## Mus musculus Pdzd11 (PDZ domain-containing protein 11)

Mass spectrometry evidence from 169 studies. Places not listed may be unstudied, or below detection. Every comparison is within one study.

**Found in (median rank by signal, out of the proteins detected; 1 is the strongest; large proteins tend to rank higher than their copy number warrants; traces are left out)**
orthotopic ovarian tumor | rank 410 of 930 (1 study)
intestinal crypts | rank 1100 of 4100 (1 study)
intestinal epithelial cells | rank 1600 of 7300 (1 study)
Hepa 1-6 cells | rank 1500 of 6100 (2 studies, 1400 to 1500)
hepatoma cells | rank 2100 of 8600 (1 study)
jejunum | rank 1900 of 6700 (2 studies, 1800 to 2000)
colon epithelium (Mus musculus with Citrobacter rodentium) | rank 2000 of 6300 (1 study)
small cell lung cancer cells | rank 1900 of 5700 (1 study)
colon (Mus musculus with Citrobacter rodentium) | rank 1900 of 4700 (1 study)
renal proximal tubule cells | rank 1200 of 2000 (1 study)
intestine | rank 2600 of 7600 (3 studies, 1800 to 2800)
colon | rank 2700 of 8200 (4 studies, 2200 to 3400)
astrocytes | rank 2600 of 6800 (2 studies, 2400 to 2800)
glomeruli | rank 3100 of 9700 (1 study)
pluripotent stem cells | rank 2700 of 7000 (1 study)
neural stem cells | rank 2600 of 6000 (2 studies, 1800 to 3400)
intestinal organoids | rank 2500 of 5300 (2 studies, 2100 to 2800)
gastric epithelial cells | rank 2300 of 4400 (1 study)
glomerulus | rank 2800 of 6300 (3 studies, 2300 to 3800)
embryonic fibroblasts | rank 3200 of 8200 (5 studies, 1700 to 5200)
C2C12 myotubes | rank 2100 of 3600 (1 study)
spinal cord neural stem cells | rank 2700 of 5400 (1 study)
hepatocytes | rank 3000 of 6600 (3 studies, 1600 to 5200)
retina | rank 2700 of 5300 (4 studies, 1700 to 3700)
cerebral cortex | rank 3100 of 6600 (7 studies, 1700 to 5800)
embryonic stem cells | rank 2900 of 5700 (12 studies, middle half 2400 to 3300)
colon epithelial cells | rank 2600 of 4700 (5 studies, 1300 to 3200)
pancreatic cancer cells | rank 3200 of 7100 (1 study)
Paneth cells | rank 2600 of 4600 (1 study)
hippocampus | rank 3200 of 6300 (8 studies, middle half 2700 to 4300)
full-grown oocytes | rank 2600 of 4200 (1 study)
small intestine | rank 3400 of 6900 (1 study)
stomach | rank 3700 of 8000 (2 studies, 3400 to 4000)
kidney | rank 3200 of 5900 (16 studies, middle half 2600 to 3600)
cecum | rank 2800 of 4200 (1 study)
CD4+ T cells | rank 3400 of 6100 (3 studies, 3300 to 5300)
retinal progenitor cells | rank 3000 of 4700 (1 study)
distal colon | rank 3500 of 6000 (1 study)
cerebellum | rank 3500 of 6000 (2 studies, 3400 to 3500)
neuroblastoma tumor | rank 4100 of 8200 (2 studies, 3200 to 4900)
brain endothelial cells | rank 3900 of 7200 (1 study)
Paneth cells (Mus musculus with Salmonella enterica) | rank 3100 of 4600 (1 study)
iKras PDAC cells | rank 3300 of 5100 (1 study)
B16 cells | rank 3500 of 5600 (1 study)
proximal colon | rank 3600 of 5900 (1 study)
kidney tubules | rank 3600 of 6100 (2 studies, 3600 to 3700)
large intestine | rank 4000 of 7300 (1 study)
heart | rank 3300 of 4900 (1 study)
Th2 cells | rank 4100 of 7200 (1 study)
ileum | rank 3700 of 6100 (1 study)
cortical neurons | rank 4500 of 8600 (1 study)
Ba/F3 cells | rank 3400 of 4900 (1 study)
liver | rank 4000 of 6400 (25 studies, middle half 3200 to 4600)
skin fibroblasts | rank 3600 of 5400 (1 study)
primary myoblasts | rank 3900 of 6000 (1 study)
mini-oocytes | rank 4000 of 6000 (1 study)
thalamus | rank 4900 of 8800 (1 study)
embryonic cerebral cortex | rank 4200 of 6200 (2 studies, 3600 to 4800)
ML-1 cells | rank 4600 of 7100 (1 study)
fibroblasts | rank 4800 of 7900 (1 study)
dorsal root ganglion | rank 4800 of 7600 (2 studies, 3400 to 6100)
forebrain | rank 4800 of 7600 (1 study)
brain | rank 4800 of 7400 (9 studies, middle half 3600 to 5100)
spinal cord | rank 4700 of 6900 (1 study)
testis | rank 5300 of 8900 (2 studies, 3900 to 6800)
pancreas | rank 4900 of 7400 (2 studies)
pancreatic islets | rank 4800 of 7200 (2 studies, 3900 to 5800)
BV-2 cells | rank 5100 of 8100 (1 study)
ovary | rank 5100 of 7900 (1 study)
thymus | rank 5100 of 8000 (1 study)
embryo head | rank 5000 of 7400 (1 study)
lung | rank 5200 of 7900 (7 studies, 1400 to 6600)
kidney glomerulus | rank 5700 of 8800 (1 study)
posterior presomitic mesoderm | rank 5400 of 7800 (1 study)

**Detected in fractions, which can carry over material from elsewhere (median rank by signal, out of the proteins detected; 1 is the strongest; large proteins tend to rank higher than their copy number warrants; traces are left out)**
kidney, nuclear extract | rank 640 of 7200 (1 study)
striatum, synaptosomes | rank 1300 of 7800 (1 study)

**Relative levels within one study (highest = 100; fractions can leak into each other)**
kidney 100, liver 56, brain 49

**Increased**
mouse Ba/F3 cells expressing FLT3-ITD with the insertion in the tyrosine kinase domain | quizartinib (24 h) vs untreated | 1.7x (n=4)
brain of C57BL/6J mice | 4 weeks vs 1 week of age | 1.8x (n=9)
mouse C3H10T1/2 cells | Acly shRNA knockdown vs control | 1.7x (n=3)
CD8+ T cells from wild-type mice | CD3/CD28 stimulation for 48 h vs not stimulated, Foxk1 knockout | 1.6x (n=4)
mouse embryonic stem cell-derived gastruloids | 48 h vs 0 h | quantified only in 48 h (n=3)
mouse embryonic stem cell-derived gastruloids | 72 h vs 0 h | quantified only in 72 h (n=3)
mouse embryonic stem cell-derived gastruloids | 96 h vs 0 h | quantified only in 96 h (n=3)
mouse embryonic stem cell-derived gastruloids | 120 h vs 0 h | quantified only in 120 h (n=3)
mouse kidney medullary (KM) cells | ethanol vs untreated, in wild-type cells | quantified only in WT EtOH (n=3)
mouse MBEC4 brain microvascular endothelial cells | low arginine vs normal arginine medium, both with GCN2iB | 1.8x (n=3)

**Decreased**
splenic follicular B cells from mice, sorted and activated in culture with anti-IgM and IL-4 for 24 h | Myc knockout vs control | 2.4x (n=3)
membrane fraction of bone marrow cells from INR leukemic mice co-cultured with bone marrow endothelial cells | Compound 27 Elovl1 inhibitor (7 days) vs vehicle | 1.9x (n=3)
mouse C2C12 myoblast cells | Psme3 siRNA vs control luciferase siRNA | 1.8x (n=2)
oocyte-like cells (mini-oocytes) induced in culture from mouse embryonic stem cells vs fully grown oocytes collected from ovaries of mice | 4F mini-oocytes (day 21) vs in vivo fully grown oocytes | 2.4x (n=3)
oocyte-like cells (mini-oocytes) induced in culture from mouse embryonic stem cells vs fully grown oocytes collected from ovaries of mice | 8F mini-oocytes (day 21) vs in vivo fully grown oocytes | 1.7x (n=3)
primary hepatocytes isolated from liver of adult male C57BL/6NTac mice and 2D-cultured vs liver of adult male C57BL/6NTac mice | 24 h 2D culture of primary hepatocytes vs whole liver | 1.6x (n=8)
sorted male germ cells from mouse testis | zygotene vs leptotene spermatocytes | 2.7x (n=3)

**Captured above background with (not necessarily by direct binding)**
anti-GR chromatin pull-downs from liver of mice on a high-fat diet vs anti-IgG chromatin pull-downs from liver of mice on a high-fat diet | GR ChIP vs IgG ChIP, high-fat diet | quantified only in HF GR (n=3)
GST pull-downs from nuclear extracts of livers of adult male C57BL/6N mice | GST-Zfp697 pull-down vs GST alone | quantified only in GST-Zfp697 (n=3)

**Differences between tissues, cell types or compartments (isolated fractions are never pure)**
Mus musculus | kidney vs brain | 2x higher (n=2)
Mus musculus nuclear extract | kidney vs liver, ZT4 | 5.2x higher (n=3)
Mus musculus nuclear extract | kidney vs liver, ZT7 | 3x higher (n=3)
Mus musculus | epithelial cell-enriched fraction vs whole jejunum tissue | 1.7x higher (n=9)